**ndufa5 (NADH dehydrogenase [ubiquinone] 1 alpha subcomplex subunit 5) in Danio rerio**

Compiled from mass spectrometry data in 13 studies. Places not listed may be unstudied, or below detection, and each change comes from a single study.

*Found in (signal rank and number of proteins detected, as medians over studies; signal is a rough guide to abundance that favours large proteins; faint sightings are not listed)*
- ventricle — #200 of 5000 (1 study)
- atrium — #240 of 5300 (1 study)
- larval trunk — #580 of 5700 (1 study)
- heart — #280 of 1200 (1 study)
- heart atrium — #240 of 830 (1 study)
- liver — #630 of 5200 (1 study)
- eye — #810 of 2700 (1 study)
- endothelial cells — #780 of 2000 (1 study)
- sperm — #1500 of 4700 (1 study)
- embryo — #1200 of 2700 (2 studies, 880 to 1500)
- gastrointestinal tract — #1000 of 1700 (1 study)
- PAC2 cells — #4100 of 6400 (1 study)

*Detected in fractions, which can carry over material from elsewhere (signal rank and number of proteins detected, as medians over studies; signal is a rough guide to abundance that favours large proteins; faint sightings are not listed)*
- skeletal muscle, mitochondria — #290 of 1100 (1 study)
- retina photoreceptors, outer segments — #290 of 1000 (1 study)